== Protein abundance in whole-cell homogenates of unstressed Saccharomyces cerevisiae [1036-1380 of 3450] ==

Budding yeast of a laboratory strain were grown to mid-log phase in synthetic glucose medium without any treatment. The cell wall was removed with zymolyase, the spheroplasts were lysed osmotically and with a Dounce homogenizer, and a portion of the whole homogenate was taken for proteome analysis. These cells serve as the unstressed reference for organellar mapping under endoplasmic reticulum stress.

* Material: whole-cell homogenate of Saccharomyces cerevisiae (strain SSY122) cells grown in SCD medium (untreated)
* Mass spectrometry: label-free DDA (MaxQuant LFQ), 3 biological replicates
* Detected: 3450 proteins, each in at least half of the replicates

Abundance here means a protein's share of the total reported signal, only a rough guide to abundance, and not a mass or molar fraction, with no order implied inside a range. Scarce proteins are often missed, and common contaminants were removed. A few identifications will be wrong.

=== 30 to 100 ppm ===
Alanine/arginine aminopeptidase (AAP1); tRNA(Thr) (cytosine(32)-N(3))-methyltransferase (ABP140); Aminodeoxychorismate synthase (ABZ1); Phosphoribosylaminoimidazole-succinocarboxamide synthase (ADE1); Bifunctional purine biosynthesis protein ADE17 (ADE17); Probable oxidoreductase AIM17 (AIM17); Protein AIM2 (AIM2); Altered inheritance rate of mitochondria protein 29 (AIM29); Altered inheritance of mitochondria protein 3 (AIM3); Altered inheritance of mitochondria protein 9, mitochondrial (AIM9); Ribosome biogenesis protein ALB1 (ALB1); GDP-Man:Man(3)GlcNAc(2)-PP-Dol alpha-1,2-mannosyltransferase (ALG11); Alanine aminotransferase, mitochondrial (ALT1); AMP deaminase (AMD1); Diadenosine 5',5'''-P1,P4-tetraphosphate phosphorylase 2 (APA2); Vacuolar aminopeptidase 1 (APE1); Aspartyl aminopeptidase 4 (APE4); AP-3 complex subunit delta (APL5); Adenine phosphoribosyltransferase 2 (APT2); N-terminal acetyltransferase A complex catalytic subunit ARD1 (ARD1); Sterol O-acyltransferase 2 (ARE2); ADP-ribosylation factor-like protein 1 (ARL1); Actin-related protein 7 (ARP7).
Histone chaperone ASF1 (ASF1); Nucleoporin ASM4 (ASM4); Autophagy-related protein 27 (ATG27); ATP synthase subunit K, mitochondrial (ATP19); Myosin tail region-interacting protein MTI1 (BBC1); Protein BCP1 (BCP1); Protein BFR2 (BFR2); Ribosome biogenesis protein BMS1 (BMS1); BolA-like protein 2 (BOL2); UBP3-associated protein BRE5 (BRE5); Bud site selection protein 20 (BUD20); CCR4-associated factor 16 (CAF16); Protein CAJ1 (CAJ1); F-actin-capping protein subunit beta (CAP2); Thymidylate synthase (CDC21); General negative regulator of transcription subunit 1 (CDC39); Cleavage factor two protein 2 (CFT2); ATP-dependent DNA helicase CHL1 (CHL1); CDP-diacylglycerol--serine O-phosphatidyltransferase (CHO1); Cell wall mannoprotein CIS3 (CIS3); Casein kinase II subunit beta' (CKB2); Choline kinase (CKI1); Protein CMS1 (CMS1).
Calcineurin subunit B (CNB1); Cytochrome c oxidase assembly factor 3, mitochondrial (COA3); Conserved oligomeric Golgi complex subunit 4 (COG4); Cytochrome c oxidase subunit 1 (COX1); Cytochrome c oxidase subunit 13, mitochondrial (COX13); Cytochrome c oxidase copper chaperone (COX17); Cholinephosphotransferase 1 (CPT1); Congo red hypersensitive protein 1 (CRH1); Monopolin complex subunit CSM1 (CSM1); Endochitinase (CTS1); Cu(2+) suppressing and bleomycin sensitive protein 1 (CUB1); Ubiquitin-binding protein CUE5 (CUE5); General transcriptional corepressor CYC8 (CYC8); ATP-dependent RNA helicase DBP6 (DBP6); DER1-like family member protein 1 (DFM1); Dicarboxylic amino acid permease (DIP5); D-2-hydroxyglutarate--pyruvate transhydrogenase DLD2 (DLD2); Dynamin-related protein DNM1 (DNM1); Protein DOM34 (DOM34); Sphingosine-1-phosphate lyase (DPL1); ATP-dependent RNA helicase DRS1 (DRS1); D-aminoacyl-tRNA deacylase (DTD1); DASH complex subunit DUO1 (DUO1).
Fatty acid elongase 2 (ELO2); Elongator complex protein 2 (ELP2); Elongator complex protein 3 (ELP3); ER membrane protein complex subunit 1 (EMC1); ER membrane protein complex subunit 2 (EMC2); Transmembrane 9 superfamily member 1 (EMP70); Sodium/potassium exporting P-type ATPase 1 (ENA1); Sodium/potassium exporting P-type ATPase 2 (ENA2); Essential nuclear protein 1 (ENP1); Epsin-3 (ENT3); Mevalonate kinase (ERG12); Endoplasmic oxidoreductin-1 (ERO1); Pre-rRNA-processing protein ESF1 (ESF1); Enoyl-[acyl-carrier-protein] reductase, mitochondrial (ETR1); Hsp70 nucleotide exchange factor FES1 (FES1); Iron transport multicopper oxidase FET3 (FET3); Flavin carrier protein 2 (FLC2); N-acyl-phosphatidylethanolamine-hydrolyzing phospholipase D, mitochondrial (FMP30); Oxaloacetate tautomerase FMP41, mitochondrial (FMP41); Protein FMP52, mitochondrial (FMP52); GTP cyclohydrolase 1 (FOL2); Plasma membrane iron permease (FTR1); Uridine permease (FUI1).
Mitogen-activated protein kinase FUS3 (FUS3); General amino-acid permease GAP1 (GAP1); tRNA (adenine(58)-N(1))-methyltransferase non-catalytic subunit TRM6 (GCD10); tRNA (adenine(58)-N(1))-methyltransferase catalytic subunit TRM61 (GCD14); Translation initiation factor eIF2B subunit epsilon (GCD6); Translation initiation factor eIF2B subunit beta (GCD7); ADP-ribosylation factor GTPase-activating protein GCS1 (GCS1); Aminomethyltransferase, mitochondrial (GCV1); Glycine dehydrogenase (decarboxylating), mitochondrial (GCV2); Golgi to ER traffic protein 2 (GET2); Golgi to ER traffic protein 4 (GET4); Prefoldin subunit 4 (GIM3); Prefoldin subunit 5 (GIM5); Protein GIR2 (GIR2); Protein GLC8 (GLC8); ADP-ribosylation factor GTPase-activating protein GLO3 (GLO3); High-affinity glutamine permease (GNP1); NADPH-dependent aldose reductase GRE3 (GRE3); Monothiol glutaredoxin-4 (GRX4); Inosine triphosphate pyrophosphatase (HAM1); Heterogeneous nuclear rnp K-like protein 2 (HEK2); HAT1-interacting factor 1 (HIF1); Histidinol-phosphate aminotransferase (HIS5).
1-(5-phosphoribosyl)-5-[(5-phosphoribosylamino)methylideneamino] imidazole-4-carboxamide isomerase (HIS6); Putative glycosyltransferase HOC1 (HOC1); Mitogen-activated protein kinase HOG1 (HOG1); Casein kinase I homolog HRR25 (HRR25); U2 snRNP component HSH155 (HSH155); Protein HUA2 (HUA2); High-affinity hexose transporter HXT7 (HXT7/HXT6); Elongator complex protein 1 (IKI3); U3 small nucleolar ribonucleoprotein protein IMP3 (IMP3); Pre-rRNA-processing protein IPI3 (IPI3); Increased recombination centers protein 22 (IRC22); Protein ISD11 (ISD11); ISWI chromatin-remodeling complex ATPase ISW1 (ISW1); Importin subunit beta-2 (KAP104); Beta-glucan synthesis-associated protein KRE6 (KRE6); Protein KRI1 (KRI1); KRR1 small subunit processome component (KRR1); Heat shock protein 70 homolog LHS1 (LHS1); LAS seventeen-binding protein 1 (LSB1); Succinate--CoA ligase [ADP-forming] subunit beta, mitochondrial (LSC2); Large subunit GTPase 1 (LSG1); LSM complex subunit LSM2 (LSM2); LSM complex subunit LSM3 (LSM3).
LSM complex subunit LSM4 (LSM4); Low molecular weight phosphotyrosine protein phosphatase (LTP1); Protein MAK16 (MAK16); ATP-dependent RNA helicase MAK5 (MAK5); Mitochondrial-processing peptidase subunit alpha (MAS2); Metacaspase-1 (MCA1); ATP-dependent clpX-like chaperone, mitochondrial (MCX1); Mitochondrial distribution and morphology protein 38 (MDM38); Elongation factor G, mitochondrial (MEF1); Methylenetetrahydrofolate reductase 2 (MET13); DNA repair/transcription protein MET18/MMS19 (MET18); 3'(2'),5'-bisphosphate nucleotidase (MET22); mRNA export factor MEX67 (MEX67); Mitochondrial intermembrane space import and assembly protein 40 (MIA40); MICOS complex subunit MIC60 (MIC60); Alpha-1,2-mannosyltransferase MNN2 (MNN2); U3 small nucleolar RNA-associated protein MPP10 (MPP10); Multiple RNA-binding domain-containing protein 1 (MRD1); Small ribosomal subunit protein mS43 (MRP1); Large ribosomal subunit protein bL9m (MRPL50); Putative aldehyde dehydrogenase-like protein YHR039C (MSC7); ATP-dependent RNA helicase MSS116, mitochondrial (MSS116); Mitochondrial MRF1 N(5)-glutamine methyltransferase MTQ1 (MTQ1).
Myosin-2 (MYO2); Nuclear polyadenylated RNA-binding protein NAB2 (NAB2); Small ribosomal subunit protein uS4m (NAM9); Endonuclease NBR9 (NBR9); Carbonic anhydrase (NCE103); Rotenone-insensitive NADH-ubiquinone oxidoreductase, mitochondrial (NDI1); Cysteine desulfurase, mitochondrial (NFS1); NifU-like protein, mitochondrial (NFU1); Glycylpeptide N-tetradecanoyltransferase (NMT1); 20S-pre-rRNA D-site endonuclease NOB1 (NOB1); Nucleolar protein 16 (NOP16); Ribosome biogenesis protein NOP53 (NOP53); Nucleolar protein 6 (NOP6); Nucleolar protein 9 (NOP9); GPN-loop GTPase 1 (NPA3); Protein NRD1 (NRD1); Protein NSG2 (NSG2); Nucleoporin NUP133 (NUP133); Nucleoporin NUP159 (NUP159); Nucleoporin NUP2 (NUP2); Protein ORM2 (ORM2); Oxysterol-binding protein homolog 7 (OSH7); Dolichyl-diphosphooligosaccharide--protein glycosyltransferase subunit OST5 (OST5).
Mitochondrial import inner membrane translocase subunit TIM16 (PAM16); Presequence translocated-associated motor subunit PAM17, mitochondrial (PAM17); Mitochondrial import inner membrane translocase subunit TIM14 (PAM18); Actin cytoskeleton-regulatory complex protein PAN1 (PAN1); Pantoate--beta-alanine ligase (PAN6); Deadenylation-dependent mRNA-decapping factor PAT1 (PAT1); Pleiotropic ABC efflux transporter of multiple drugs (PDR5); Peroxisomal membrane protein import receptor PEX19 (PEX19); Prefoldin subunit 1 (PFD1); Inorganic phosphate transporter PHO86 (PHO86); CDP-diacylglycerol--inositol 3-phosphatidyltransferase (PIS1); Pre-rRNA-processing protein PNO1 (PNO1); FACT complex subunit POB3 (POB3); rDNA transcriptional regulator POL5 (POL5); Polyphosphatase (PPX1); Serine/threonine-protein phosphatase PP-Z1 (PPZ1); Saccharolysin (PRD1); Ribose-phosphate pyrophosphokinase 4 (PRS4); Phosphatidylserine decarboxylase proenzyme 1, mitochondrial (PSD1); PMA1 stabilization in the Golgi protein 1 (PSG1); tRNA pseudouridine synthase 1 (PUS1); Cytochrome b-c1 complex subunit 6, mitochondrial (QCR6); Cytochrome b-c1 complex subunit 9, mitochondrial (QCR9).
UDP-N-acetylglucosamine pyrophosphorylase (QRI1); Serine/threonine-protein kinase RAD53 (RAD53); DNA-binding protein RAP1 (RAP1); Ras-like protein 1 (RAS1); Tubulin-specific chaperone A (RBL2); Respiratory supercomplex factor 2, mitochondrial (RCF2); Protein RER1 (RER1); Replication factor A protein 1 (RFA1); Replication factor C subunit 4 (RFC4); Man(5)GlcNAc(2)-PP-dolichol translocation protein RFT1 (RFT1); Rho-GTPase-activating protein RGD3 (RGD3); GTP-binding protein RHO5 (RHO5); Riboflavin synthase (RIB5); Serine/threonine-protein kinase RIO2 (RIO2); Ribosomal lysine N-methyltransferase 2 (RKM2); Protein arginine N-methyltransferase 2 (RMT2); DNA-directed RNA polymerase I subunit RPA12 (RPA12); DNA-directed RNA polymerase II subunit RPB11 (RPB11); DNA-directed RNA polymerase II subunit RPB3 (RPB3); Ribosomal RNA-processing protein 15 (RRP15); Ribosome assembly protein 4 (RSA4); Chromatin structure-remodeling complex protein RSC8 (RSC8); Uncharacterized protein RSN1 (RSN1).
E3 ubiquitin-protein ligase RSP5 (RSP5); Something about silencing protein 10 (SAS10); DnaJ-related protein SCJ1 (SCJ1); Protein SCM4 (SCM4); Protein SCO1, mitochondrial (SCO1); Probable family 17 glucosidase SCW4 (SCW4); Protein SDA1 (SDA1); Succinate dehydrogenase [ubiquinone] iron-sulfur subunit, mitochondrial (SDH2); Vesicular-fusion protein SEC18 (SEC18); Protein transport protein SEC22 (SEC22); Signal recognition particle subunit SEC65 (SEC65); ADP-ribosylation factor guanine nucleotide-exchange factor SEC7 (SEC7); Exocyst complex component SEC8 (SEC8); Nucleoporin SEH1 (SEH1); 26S proteasome complex subunit SEM1 (SEM1); tRNA-splicing endonuclease subunit SEN2 (SEN2); Histone-lysine N-methyltransferase, H3 lysine-36 specific (SET2); Histone-lysine N-methyltransferase SET5 (SET5); SED5-binding protein 3 (SFB3); Outer spore wall assembly protein SHE10 (SHE10); SWI5-dependent HO expression protein 2 (SHE2); UBX domain-containing protein 1 (SHP1); Siderophore iron transporter 1 (SIT1).
Antiviral protein SKI8 (SKI8); Protein SLA2 (SLA2); 1-acyl-sn-glycerol-3-phosphate acyltransferase (SLC1); Protein SLY1 (SLY1); Cell wall assembly regulator SMI1 (SMI1); Synaptobrevin homolog 1 (SNC1); Synaptobrevin homolog 2 (SNC2); Vacuolar-sorting protein SNF7 (SNF7); Probable DNA-binding protein SNT1 (SNT1); Protein SOF1 (SOF1); 27S pre-rRNA (guanosine(2922)-2'-O)-methyltransferase (SPB1); Signal peptidase complex subunit 3 (SPC3); S-adenosylmethionine decarboxylase proenzyme (SPE2); Transcription factor SPN1 (SPN1); Phospholipase D1 (SPO14); TATA-box-binding protein (SPT15); Transcription elongation factor SPT6 (SPT6); Ribosome assembly protein SQT1 (SQT1); Signal recognition particle subunit SRP14 (SRP14); Signal recognition particle subunit SRP54 (SRP54); Signal recognition particle subunit SRP68 (SRP68); Heat shock protein SSA4 (SSA4); Nuclear protein STH1/NPS1 (STH1).
Dolichyl-diphosphooligosaccharide--protein glycosyltransferase subunit STT3 (STT3); Dolichyl-diphosphooligosaccharide--protein glycosyltransferase subunit SWP1 (SWP1); Importin beta SMX1 (SXM1); Suppressor of yeast profilin deletion (SYP1); Transcription initiation factor TFIID subunit 14 (TAF14); Valine/tyrosine/tryptophan amino-acid permease 1 (TAT1); Tricalbin-1 (TCB1); tRNA threonylcarbamoyladenosine dehydratase 2 (TCD2); Putative oxidoreductase TDA3 (TDA3); Protein THO1 (THO1); Eukaryotic initiation factor 4F subunit p130 (TIF4632); Mitochondrial import inner membrane translocase subunit TIM13 (TIM13); Protein TMA108 (TMA108); Probable circularly permuted 1,3-beta-glucanase YJL171C (TOH1); Mitochondrial import receptor subunit TOM7 (TOM7); Polyamine transporter 3 (TPO3); Alpha,alpha-trehalose-phosphate synthase [UDP-forming] 56 kDa subunit (TPS1); Trehalose synthase complex regulatory subunit TPS3 (TPS3); tRNA (guanine-N(7)-)-methyltransferase (TRM8); Anthranilate phosphoribosyltransferase (TRP4); 20S rRNA accumulation protein 4 (TSR4); Golgi apparatus membrane protein TVP18 (TVP18); Twinfilin-1 (TWF1).
Transposon Ty1-H Gag polyprotein (TY1A-H/TY1A-MR2/TY1A-LR1/…); Transposon Ty1-ER1 Gag-Pol polyprotein (TY1B-ER1); Transposon Ty1-MR1 Gag-Pol polyprotein (TY1B-MR1); Ubiquitin-conjugating enzyme E2 13 (UBC13); Ubiquitin carboxyl-terminal hydrolase 1 (UBP1); Sterol uptake control protein 2 (UPC2); Nucleolar pre-ribosomal-associated protein 2 (URB2); Intracellular protein transport protein USO1 (USO1); Probable secreted beta-glucosidase UTH1 (UTH1); U3 small nucleolar RNA-associated protein 14 (UTP14); U3 small nucleolar RNA-associated protein 15 (UTP15); U3 small nucleolar RNA-associated protein 21 (UTP21); U3 small nucleolar RNA-associated protein 25 (UTP25); U3 small nucleolar RNA-associated protein 5 (UTP5); U3 small nucleolar RNA-associated protein 6 (UTP6); U3 small nucleolar RNA-associated protein 7 (UTP7); U3 small nucleolar RNA-associated protein 8 (UTP8); Vacuolar protein sorting-associated protein 21 (VPS21); Vacuolar protein sorting-associated protein 41 (VPS41); Vacuolar protein sorting-associated protein 74 (VPS74); Vacuolar transporter chaperone complex subunit 2 (VTC2); Vacuolar transporter chaperone complex subunit 4 (VTC4); Pyridoxal phosphate homeostasis protein (YBL036C).
Uncharacterized protein YBR126W-A (YBR126W-A); Metal resistance protein YCF1 (YCF1); Ankyrin repeat-containing protein YCR051W (YCR051W); UPF0743 protein YCR087C-A (YCR087C-A); Endoplasmic reticulum transmembrane protein 1 (YET1); Endoplasmic reticulum transmembrane protein 3 (YET3); Ankyrin repeat-containing protein YGL242C (YGL242C); Uncharacterized GTP-binding protein YGR210C (YGR210C); Uncharacterized isomerase YHI9 (YHI9); Protein transport protein YIF1 (YIF1); LOG family protein YJL055W (YJL055W); Uncharacterized protein YKL063C (YKL063C); Uncharacterized protein YLR257W (YLR257W); Cell membrane protein YLR413W (YLR413W); Damage-control phosphatase YMR027W (YMR027W); Uncharacterized protein YMR295C (YMR295C); Uncharacterized protein YMR315W (YMR315W); Uncharacterized protein YNL108C (YNL108C); Uncharacterized hydrolase YOR131C (YOR131C); Phosphorelay intermediate protein YPD1 (YPD1); Serine/threonine-protein kinase YPK1 (YPK1); GTP-binding protein YPT6 (YPT6); Vacuolar zinc transporter ZRC1 (ZRC1).